== Macaca fascicularis U2A/phosphoprotein 32 family A C-terminal domain-containing protein (A0A7N9IDL3) ==

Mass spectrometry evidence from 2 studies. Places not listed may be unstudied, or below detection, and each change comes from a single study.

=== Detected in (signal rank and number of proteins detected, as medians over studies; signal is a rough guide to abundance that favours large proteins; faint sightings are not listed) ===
cerebral cortex  #460 of 5300 (1 study)
spinal cord  #640 of 5200 (1 study)

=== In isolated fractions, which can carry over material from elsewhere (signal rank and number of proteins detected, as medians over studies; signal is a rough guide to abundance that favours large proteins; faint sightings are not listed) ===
cerebral cortex, synaptosomes  #650 of 7900 (1 study)